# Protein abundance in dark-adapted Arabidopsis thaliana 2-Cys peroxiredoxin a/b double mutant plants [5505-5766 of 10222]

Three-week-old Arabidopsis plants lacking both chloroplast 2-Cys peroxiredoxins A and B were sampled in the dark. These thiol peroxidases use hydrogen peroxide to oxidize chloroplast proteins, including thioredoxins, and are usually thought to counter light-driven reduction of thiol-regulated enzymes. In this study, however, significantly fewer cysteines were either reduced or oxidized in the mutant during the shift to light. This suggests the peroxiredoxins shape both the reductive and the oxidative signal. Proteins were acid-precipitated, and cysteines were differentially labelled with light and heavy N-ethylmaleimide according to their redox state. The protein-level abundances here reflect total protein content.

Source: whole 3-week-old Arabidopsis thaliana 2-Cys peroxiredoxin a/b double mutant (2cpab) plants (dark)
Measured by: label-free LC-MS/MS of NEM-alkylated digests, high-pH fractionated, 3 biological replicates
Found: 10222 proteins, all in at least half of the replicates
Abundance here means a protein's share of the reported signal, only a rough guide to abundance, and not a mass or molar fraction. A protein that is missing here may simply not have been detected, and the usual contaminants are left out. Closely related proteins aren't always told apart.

ATR1 NADPH--cytochrome P450 reductase 1 [Q9SB48] | 14 ppm
KO Ent-kaurene oxidase, chloroplastic [Q93ZB2] | 14 ppm
SKS17 AT5g66920/MUD21_18 [Q8LPS9] | 14 ppm
At3g46870 Pentatricopeptide repeat (PPR) superfamily protein [A0A1I9LSM9] | 14 ppm
HSP90-4 Heat shock protein 90-4 [O03986] | 14 ppm
PANK2 Pantothenate kinase 2 [Q8L5Y9] | 14 ppm
At3g09620 P-loop containing nucleoside triphosphate hydrolases superfamily protein [A0A1I9LRR1] | 14 ppm
TRB1 Telomere repeat-binding factor 1 [Q8VWK4] | 14 ppm
JMJ24 E3 ubiquitin-protein ligase JMJ24 [F4HZD1] | 13 ppm
At2g34810 Berberine bridge enzyme-like 16 [O64745] | 13 ppm
AT3G05600 Alpha/beta-Hydrolases superfamily protein [Q9M9W5] | 13 ppm
VPS28-1 Vacuolar protein sorting-associated protein 28 homolog 1 [O65421] | 13 ppm
At2g47850 Zinc finger CCCH domain-containing protein 32 [Q84W91] | 13 ppm
At5g58920 Homeobox prospero protein [Q8GWJ8] | 13 ppm
ZHD5 Zinc-finger homeodomain protein 5 [Q9FRL5] | 13 ppm
ECH2 Enoyl-CoA hydratase 2, peroxisomal [Q8VYI3] | 13 ppm
At2g27500 Glucan endo-1,3-beta-glucosidase 14 [Q9ZQG9] | 13 ppm
At1g27595 Symplekin [F4HSZ1] | 13 ppm
At1g69680 At1g69680/T6C23_12 [Q94C15] | 13 ppm
SS3 Starch synthase 3 [F4IAG1] | 13 ppm
ARD3 Acireductone dioxygenase [A0A1P8AZL0] | 13 ppm
UBA2 Ubiquitin-activating enzyme E1 2 [P92974] | 13 ppm
NSRA RNA-binding (RRM/RBD/RNP motifs) family protein [A0A1P8AWC8] | 13 ppm
AT5G14460 tRNA pseudouridine(55) synthase [Q0WVR7] | 13 ppm
DSPTP1B Dual specificity protein phosphatase 1B [Q9M8K7] | 13 ppm
SR Serine racemase [Q2PGG3] | 13 ppm
AT4G38225 Glycerol kinase [Q8LAA8] | 13 ppm
At2g20390 Cytochrome oxidase complex assembly protein [Q9SK63] | 13 ppm
TRM82 tRNA (guanine-N(7)-)-methyltransferase non-catalytic subunit [Q93WD7] | 13 ppm
ROS3 Protein REPRESSOR OF SILENCING 3 [Q9FGT1] | 13 ppm
MDF20.11 RNA-binding (RRM/RBD/RNP motifs) family protein [F4K4Y6] | 13 ppm
At2g26230 Uricase [O04420] | 13 ppm
LKR Lysine-ketoglutarate reductase/saccharopine dehydrogenase bifunctional enzyme [F4JVY8] | 13 ppm
UGT84A3 UDP-glycosyltransferase 84A3 [O23401] | 13 ppm
FMOGS-OX5 Flavin-containing monooxygenase FMO GS-OX5 [A8MRX0] | 13 ppm
MIJ24.8 TLD-domain containing nucleolar protein [Q9FKA3] | 13 ppm
GIP1L GBF-interacting protein 1-like [A4FVR1] | 13 ppm
AHL13 AT-hook motif nuclear-localized protein 13 [Q940I0] | 13 ppm
VIP3 WD repeat-containing protein VIP3 [Q9SZQ5] | 13 ppm
CYP65 Peptidyl-prolyl cis-trans isomerase CYP65 [Q9FJX0] | 13 ppm
At5g48335 At5g48335 [Q6AWV7] | 13 ppm
At4g09450 Duplicated homeodomain-like superfamily protein [Q9M0P7] | 13 ppm
PCR1 Protein PLANT CADMIUM RESISTANCE 1 [Q9LQU2] | 13 ppm
GAMMA-ADAPTIN AP-1 complex subunit gamma [A0A1P8AT76] | 13 ppm
U2AF65B Splicing factor U2af large subunit B [Q8L716] | 13 ppm
F6D8.36 At1g52420 [Q9SSP6] | 13 ppm
STI Protein STICHEL [O64728] | 13 ppm
HIPP34 Heavy metal-associated isoprenylated plant protein 34 [Q0WV37] | 13 ppm
MWD9.11 AT5g22320/MWD9_11 [Q9FMS0] | 13 ppm
CPK29 Calcium-dependent protein kinase 29 [A0A1P8AP07] | 13 ppm
MAEA Protein MAEA homolog [Q9M2V9] | 13 ppm
At1g56423 Glycine zipper family protein [F4I543] | 13 ppm
KNAT4 Homeobox protein knotted-1-like 4 [P48001] | 13 ppm
MUA2.19 Kinase superfamily with octicosapeptide/Phox/Bem1p domain-containing protein [Q9FKL3] | 13 ppm
At2g25605 At2g25605 [Q6NM03] | 13 ppm
BGAL3 Beta-galactosidase 3 [Q9SCV9] | 13 ppm
GYRB1 DNA gyrase subunit B [A0A1I9LTQ6] | 13 ppm
NBR1 Protein NBR1 homolog [Q9SB64] | 13 ppm
At3g33530 Transducin family protein / WD-40 repeat family protein [A0A1I9LQ09] | 13 ppm
SMU2 Suppressor of mec-8 and unc-52 protein homolog 2 [O48713] | 13 ppm
IPT9 Isopentenyltransferase 9 [F4K2Q7] | 13 ppm
SAT5 Serine acetyltransferase 5 [Q42538] | 13 ppm
EIF4G Eukaryotic translation initiation factor 4G [Q76E23] | 13 ppm
At1g06380 Ribosomal protein L1p/L10e family [Q9LMI1] | 13 ppm
TIM22-3 Mitochondrial import inner membrane translocase subunit TIM22-3 [Q6NKU9] | 13 ppm
SAP11 Zinc finger AN1 and C2H2 domain-containing stress-associated protein 11 [Q8VZ42] | 13 ppm
AMC1 Metacaspase-1 [Q7XJE6] | 13 ppm
RPL24C Probable ribosome biogenesis protein RLP24 [O22165] | 13 ppm
At4g10060 Non-lysosomal glucosylceramidase [F4JLJ2] | 13 ppm
PDF1 Protodermal factor 1 [Q9S728] | 13 ppm
At5g10290 Probable LRR receptor-like serine/threonine-protein kinase At5g10290 [C0LGT1] | 13 ppm
PER52 Peroxidase 52 [Q9FLC0] | 13 ppm
NLP1 Nitrilase-like protein 1 [A0A1P8AZH4] | 13 ppm
At1g13190 F3F19.21 protein [Q9SAF2] | 13 ppm
At2g23940/T29E15.14 Expressed protein [O82222] | 13 ppm
At1g15400 Uncharacterized protein At1g15400 [Q9XI29] | 13 ppm
MQB2.16 Phosphoglycerate mutase family protein [A0A1P8BEB7] | 13 ppm
At2g16900 Expressed protein [Q9ZVX3] | 13 ppm
2ODDC23.1 Homoarginine-6-hydroxylase 2-ODD-C23.1 [Q84MB6] | 13 ppm
AUG1 AUGMIN subunit 1 [F4IK01] | 13 ppm
SDP6 Glycerol-3-phosphate dehydrogenase SDP6, mitochondrial [Q9SS48] | 13 ppm
At2g16940 Splicing factor, CC1-like protein [F4ILE0] | 13 ppm
UGLYAH (S)-ureidoglycine aminohydrolase [Q8GXV5] | 13 ppm
At1g77540 Acetyltransferase At1g77540 [Q9CAQ2] | 13 ppm
At1g33050 Dentin sialophosphoprotein-like [A0A1P8ATG6] | 13 ppm
MMG4.12 Eukaryotic aspartyl protease family protein [F4K4L3] | 13 ppm
At1g19370 F18O14.9 [Q9LN61] | 13 ppm
MPK8 Mitogen-activated protein kinase 8 [Q9LM33] | 13 ppm
CRR42 Protein CHLORORESPIRATORY REDUCTION 42, chloroplastic [F4K6X0] | 13 ppm
At4g10470 At4g10470 [Q944H1] | 13 ppm
At2g23890 HAD-superfamily hydrolase, subfamily IG, 5'-nucleotidase [A0A178VR03] | 13 ppm
PUX11 Plant UBX domain-containing protein 11 [Q9ZW74] | 13 ppm
At5g63180 Probable pectate lyase 22 [Q93Z25] | 13 ppm
At2g33840 Tyrosine--tRNA ligase 1, cytoplasmic [Q8S9J2] | 13 ppm
PCMP-H1 Pentatricopeptide repeat-containing protein At4g15720 [Q8VYH0] | 13 ppm
At5g15880 At5g15880 [Q9LFT2] | 13 ppm
GGH3 Probable gamma-glutamyl hydrolase 3 [Q9ZV85] | 13 ppm
SPR1 Protein SPIRAL1 [Q9SJW3] | 13 ppm
At1g24610 F21J9.27 [Q9FYK3] | 13 ppm
At5g18940 At5g18940 [Q8L9L9] | 13 ppm
APL2 Glucose-1-phosphate adenylyltransferase large subunit 2, chloroplastic [P55230] | 13 ppm
DRM3 S-adenosyl-L-methionine-dependent methyltransferases superfamily protein [A0A1I9LSG4] | 13 ppm
WDL1 WVD2-like 1 [A0A2H1ZEH5] | 13 ppm
LQY1 Protein disulfide-isomerase LQY1, chloroplastic [Q8GSJ6] | 13 ppm
DL3800W OBP33pep like protein [Q8GYT1] | 13 ppm
At1g77670 At1g77670 [Q9CAP1] | 13 ppm
RH51 DEAD-box ATP-dependent RNA helicase 51 [Q9LIH9] | 13 ppm
IQD3 Protein IQ-DOMAIN 3 [Q9FT53] | 13 ppm
TGD4 Protein TRIGALACTOSYLDIACYLGLYCEROL 4, chloroplastic [Q9M903] | 13 ppm
UGT71B1 UDP-glycosyltransferase 71B1 [Q9LSY9] | 13 ppm
H2B Histone H2B.6 [O23629] | 13 ppm
MSG15.9 AT5g52010/MSG15_9 [Q9FJ91] | 13 ppm
T1N24.22 Kinase family with leucine-rich repeat domain-containing protein [Q9XGZ2] | 13 ppm
RH58 DEAD-box ATP-dependent RNA helicase 58, chloroplastic [Q3E9C3] | 13 ppm
SDJ2 Chaperone DnaJ-domain superfamily protein [A0A1P8B2U5] | 13 ppm
At3g06210 ARM repeat superfamily protein [A0A1I9LLM7] | 13 ppm
At2g41380 At2g41380 [Q9ZVC3] | 13 ppm
ILP1 Transcriptional repressor ILP1 [Q9FNN3] | 13 ppm
CYP51G1 Sterol 14-demethylase [Q9SAA9] | 13 ppm
AT5G16120 Alpha/beta-Hydrolases superfamily protein [Q9C5I9] | 13 ppm
AOX1B Ubiquinol oxidase 1b, mitochondrial [O23913] | 13 ppm
CBSCBS2 SNF1-related protein kinase regulatory subunit gamma-1-like [Q9CAR3] | 13 ppm
Sulfiredoxin sulfiredoxin [A0A1P8AQM5] | 13 ppm
HIPP06 Heavy metal-associated isoprenylated plant protein 6 [Q9LZF1] | 13 ppm
UPL6 HECT-type E3 ubiquitin transferase [B3H5A6] | 13 ppm
At3g07850 Exopolygalacturonase clone GBGA483 [P49063] | 13 ppm
CAX1 Vacuolar cation/proton exchanger 1 [Q39253] | 13 ppm
RFC2 Replication factor C subunit 2 [Q9CAM7] | 13 ppm
At4g12900 Gamma interferon responsive lysosomal thiol (GILT) reductase family protein [Q9SV79] | 13 ppm
OR23 F-box/kelch-repeat protein OR23 [Q0V7S6] | 13 ppm
MO2 Monooxygenase 2 [O81816] | 13 ppm
AT2G41550 Rho termination factor [Q8GWL7] | 13 ppm
MPK4 Mitogen-activated protein kinase 4 [Q39024] | 13 ppm
ELD1 Glycosyltransferase-like KOBITO 1 [Q9C9Z9] | 13 ppm
AP4B Beta-adaptin-like protein [F4JXV9] | 13 ppm
DL4130C Transmembrane protein [F4JLQ2] | 13 ppm
ZEU1 dTMP kinase [F4KJ62] | 13 ppm
EXL1 Protein EXORDIUM-like 1 [Q9C6E4] | 13 ppm
At1g19710 At1g19710 [Q67Z55] | 13 ppm
RER1B Protein RER1B [O48671] | 13 ppm
ADT1 Arogenate dehydratase/prephenate dehydratase 1, chloroplastic [Q9SA96] | 13 ppm
DRT111 DNA-damage-repair/toleration protein 111 [P42698] | 13 ppm
LIR1 Light-regulated protein 1, chloroplastic [Q96500] | 13 ppm
AT3G57790 Pectin lyase-like superfamily protein [F4J3I0] | 13 ppm
At4g08280 Glutaredoxin-like protein [Q93WH0] | 13 ppm
GLR3.7 Glutamate receptor 3.7 [Q9SDQ4] | 13 ppm
At5g41810 AT5g41810/K16L22_9 [Q9FJ33] | 13 ppm
At5g56900 Zinc finger CCCH domain-containing protein 64 [Q84WU9] | 13 ppm
GSL03 1,3-beta-glucan synthase [A0A1P8AXZ6] | 13 ppm
SCPL10 Serine carboxypeptidase-like 10 [O64810] | 13 ppm
MOP10.6 Outer membrane OMP85 family protein [Q9FFG3] | 13 ppm
CRSP CO(2)-response secreted protease [Q9LNU1] | 13 ppm
THO1 Nuclear matrix protein-like protein [F4KFC9] | 13 ppm
GTE3 Transcription factor GTE3, chloroplastic [Q9S7T1] | 13 ppm
At1g31020 Thioredoxin O2, mitochondrial [Q93VQ9] | 13 ppm
At5g27430 Signal peptidase complex subunit 3B [Q53YF3] | 13 ppm
T11I11.190 Major facilitator superfamily protein [Q9SW40] | 13 ppm
CRK40 Cysteine-rich receptor-like protein kinase 40 [Q9SYS3] | 13 ppm
At2g42190 Expressed protein [O48526] | 13 ppm
TRM10 tRNA (guanine(9)-N(1))-methyltransferase [Q9FGI9] | 13 ppm
F24M12.140 Altered inheritance of mitochondria protein [Q9SD36] | 13 ppm
CHY1 3-hydroxyisobutyryl-CoA hydrolase 1 [Q9LKJ1] | 13 ppm
ARASP2 Probable membrane metalloprotease ARASP2, chloroplastic [O23053] | 13 ppm
At5g49215 Pectin lyase-like superfamily protein [Q0WMI7] | 13 ppm
HSPRO2 Nematode resistance protein-like HSPRO2 [O04203] | 13 ppm
At1g21900 Transmembrane emp24 domain-containing protein p24delta5 [Q8RWM6] | 13 ppm
At2g30150 UDP-Glycosyltransferase superfamily protein [A0A178VRK6] | 13 ppm
ANGULATA Deneddylase [Q9SHP4] | 13 ppm
NPSN12 Novel plant SNARE 12 [Q9LNH6] | 13 ppm
VIP6 Protein CTR9 homolog [B5X0I6] | 13 ppm
CKX4 Cytokinin dehydrogenase 4 [Q9FUJ2] | 13 ppm
NUP93B Nuclear pore complex protein NUP93B [F4J284] | 13 ppm
MFB13.10 rRNA processing protein-like protein [A0A1P8BD18] | 13 ppm
At2g16880 Pentatricopeptide repeat-containing protein At2g16880 [Q9ZVX5] | 13 ppm
ABCI11 ABC transporter I family member 11, chloroplastic [Q8LEF6] | 13 ppm
At3g24530 AAA-type ATPase family protein / ankyrin repeat family protein [Q9C5C7] | 13 ppm
TPR13 Tetratricopeptide repeat (TPR)-like superfamily protein [Q9LX19] | 13 ppm
PPR4 Pentatricopeptide repeat-containing protein At5g04810, chloroplastic [Q0WMY5] | 13 ppm
AT3G09890 Ankyrin repeat family protein [Q8LDN2] | 13 ppm
At1g27880 DEAD/DEAH box RNA helicase family protein [A0A1P8AN95] | 13 ppm
At3g01980 NAD(P)-binding Rossmann-fold superfamily protein [Q9SG99] | 13 ppm
HXK3 Hexokinase-3 [Q9LPS1] | 13 ppm
TRAF1B TNF receptor-associated factor homolog 1b [A8MQL1] | 13 ppm
AT2G40313 Autophagy-like protein [Q4PL95] | 13 ppm
RBSK Ribokinase [A1A6H3] | 13 ppm
AUL1 Auxin-like 1 protein [A0A1P8AND3] | 13 ppm
HDA14 Histone deacetylase 14, chloroplastic [Q941D6] | 13 ppm
CHS Chalcone synthase [P13114] | 13 ppm
At3g09250 Nuclear transport factor 2 (NTF2) family protein [A0A178VFU5] | 13 ppm
UNE6 LUC7 related protein [A0A1I9LRM4] | 13 ppm
ENODL9 Early nodulin-like protein 9 [Q9LJU1] | 13 ppm
ARPC1A Actin-related protein 2/3 complex subunit 1A [O80856] | 13 ppm, seen in 2 of 3
At5g51830 Probable fructokinase-7 [Q9FLH8] | 13 ppm
At1g06200 Peptidase S24/S26A/S26B/S26C family protein [A0A1P8AQV9] | 13 ppm
At1g24300 GYF domain-containing protein [F4I983] | 13 ppm
MUG13.4 Single-stranded nucleic acid binding R3H protein [Q93YN3] | 13 ppm
MJK13.8 At3g15420 [Q9LDR3] | 13 ppm
At3g04480 Diphthine--ammonia ligase [F4J3Q1] | 13 ppm
PCMP-H57 Pentatricopeptide repeat-containing protein At3g14330 [Q9LUL5] | 13 ppm
OTU4 OVARIAN TUMOR DOMAIN-containing deubiquitinating enzyme 4 [Q8LBZ4] | 13 ppm
NRPB4 DNA-directed RNA polymerase II subunit 4 [O48890] | 13 ppm
At5g26800 At5g26800 [Q6IDB8] | 13 ppm
At3g60930 Uncharacterized protein At3g60930, chloroplastic [Q9LEX8] | 13 ppm
At3g45850 P-loop containing nucleoside triphosphate hydrolases superfamily protein [A0A2H1ZEJ0] | 13 ppm
CER26 Protein ECERIFERUM 26 [Q9SVM9] | 13 ppm
RPP5 ADP-ribosyl cyclase/cyclic ADP-ribose hydrolase [A0A1P8B3D0] | 13 ppm
At3g27230 At3g27230 [Q9LK30] | 13 ppm
AT1G13820 Alpha/beta-Hydrolases superfamily protein [Q6NL07] | 13 ppm
At4g30780 ATP-dependent DNA helicase [Q9SUG8] | 13 ppm
FLXL3 Protein FLX-like 3 [Q9C717] | 13 ppm
RBCX1 Chaperonin-like RBCX protein 1, chloroplastic [Q94AU9] | 13 ppm
At4g31930 AT4g31930/F10N7_260 [Q9AST4] | 13 ppm
At1g10890 Arginine/glutamate-rich 1 protein [A0A1P8AUZ4] | 13 ppm
GEK1 D-aminoacyl-tRNA deacylase [A0A1P8B2P5] | 13 ppm
GC4 Golgin candidate 4 [Q8VYU6] | 13 ppm
CYP72A13 Cytochrome P450 72A13 [Q9LUC8] | 13 ppm
GNL1 ARF guanine-nucleotide exchange factor GNL1 [Q9FLY5] | 13 ppm
PMI2 Protein PLASTID MOVEMENT IMPAIRED 2 [Q9C9N6] | 13 ppm
ARS1 Protein ABA AND ROS SENSITIVE 1 [Q9M8S7] | 13 ppm
RUS1 Protein root UVB sensitive 1, chloroplastic [Q7X6P3] | 13 ppm
At4g27595 WEB family protein (DUF827) [A0A178V6E4] | 13 ppm
NADKC Calmodulin calcium-dependent NAD kinase [Q0WUY1] | 13 ppm
TAF4B Transcription initiation factor TFIID subunit 4b [F4K4L7] | 13 ppm
At1g80180 MAPK kinase substrate protein At1g80180 [Q9SSC1] | 13 ppm
At3g51330 Eukaryotic aspartyl protease family protein [A0A1I9LM46] | 13 ppm
At1g70180 At1g70180 [Q8VZ94] | 13 ppm
KINB2 SNF1-related protein kinase regulatory subunit beta-2 [Q9SCY5] | 13 ppm
At2g27720 60S acidic ribosomal protein family [F4IGR4] | 13 ppm
ABCI1 ABC transporter I family member 1 [Q9C8T1] | 13 ppm
At3g62400 Cytochrome c oxidase subunit 5C-2 [Q9LZQ0] | 13 ppm
UGT74E2 UDP-glycosyltransferase 74E2 [Q9SYK9] | 13 ppm
CRK41 Cysteine-rich RLK (RECEPTOR-like protein kinase) 41 [A0A1P8B4R0] | 12 ppm
PA200 Proteasome activator subunit 4 [F4JC97] | 12 ppm
BSK3 Serine/threonine-protein kinase BSK3 [Q8W4L3] | 12 ppm
CPSF100 Cleavage and polyadenylation specificity factor subunit 2 [Q9LKF9] | 12 ppm
MOR1 Protein MOR1 [Q94FN2] | 12 ppm
AP17 AP-2 complex subunit sigma [Q84WL9] | 12 ppm
CpNIFS3 Probable L-cysteine desulfhydrase, chloroplastic [Q3E6S9] | 12 ppm
GUX3 Putative UDP-glucuronate:xylan alpha-glucuronosyltransferase 3 [Q8W4A7] | 12 ppm
UGE3 Bifunctional UDP-glucose 4-epimerase and UDP-xylose 4-epimerase 3 [Q8LDN8] | 12 ppm
At1g21500 F24J8.11 protein [Q9LPK9] | 12 ppm
RALFL34 Protein RALF-like 34 [Q9FHA6] | 12 ppm
At2g22425 Signal peptidase complex subunit 1 [Q944J0] | 12 ppm
NRPB8A DNA-directed RNA polymerases II and V subunit 8A [O81097] | 12 ppm
At5g28040 Probable transcription factor At5g28040 [F4K5T4] | 12 ppm
DIR21 Dirigent protein 21 [Q9SS03] | 12 ppm
MO1 Monooxygenase 1 [F4JK85] | 12 ppm
At5g02570 Histone H2B.9 [Q9LZ45] | 12 ppm
BDX Protein BIIDXI [Q8LAR0] | 12 ppm
POLD3 DNA polymerase delta subunit 3 [Q9SYL7] | 12 ppm
MKD15.6 C5orf35 [Q8RUI8] | 12 ppm
RTNLB2 Reticulon-like protein B2 [Q9SUT9] | 12 ppm
COQ6 Ubiquinone biosynthesis monooxygenase COQ6, mitochondrial [F4J6I5] | 12 ppm
XTH8 Probable xyloglucan endotransglucosylase/hydrolase protein 8 [Q8L9A9] | 12 ppm
TAT Tyrosine aminotransferase [Q9LVY1] | 12 ppm
C/VIF2 Cell wall / vacuolar inhibitor of fructosidase 2 [O49603] | 12 ppm
SEOB Protein SIEVE ELEMENT OCCLUSION B [Q9SS87] | 12 ppm
PLDDELTA Phospholipase D delta [Q9C5Y0] | 12 ppm
PFK7 ATP-dependent 6-phosphofructokinase 7 [Q9C5J7] | 12 ppm
At1g65900 At1g65900/F12P19_7 [Q94A98] | 12 ppm
MKK1 Mitogen-activated protein kinase kinase 1 [Q94A06] | 12 ppm
SBT5.6 Subtilisin-like protease SBT5.6 [Q9FK76] | 12 ppm